## DHRS1 – dehydrogenase/reductase (SDR family) member 1 in Equus caballus

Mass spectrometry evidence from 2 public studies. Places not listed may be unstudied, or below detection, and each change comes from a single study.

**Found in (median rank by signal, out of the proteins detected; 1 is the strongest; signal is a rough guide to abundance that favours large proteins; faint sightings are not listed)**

- left atrium: no. 1800 of 3800 (2 studies, 1000 to 2600)
- right atrium: no. 1800 of 3900 (2 studies, 1100 to 2500)
- left ventricle: no. 1800 of 3600 (2 studies, 1200 to 2400)
- right ventricle: no. 2400 of 4600 (1 study)